Plasmodium falciparum PF3D7_1361800, Glideosome-associated connector

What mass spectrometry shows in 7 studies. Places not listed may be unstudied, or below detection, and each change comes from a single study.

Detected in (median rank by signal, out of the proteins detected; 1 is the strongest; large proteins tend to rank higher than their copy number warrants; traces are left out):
• cultured cells (Plasmodium falciparum with Homo sapiens)  #450 of 2500 (1 study)
• cultured cells  #550 of 3500 (3 studies, 210 to 800)
• gametocytes  #560 of 3300 (2 studies, 450 to 670)
• asexual blood stage (Plasmodium falciparum with Homo sapiens)  #1300 of 5900 (1 study)
• stage V gametocytes  #1000 of 2300 (1 study)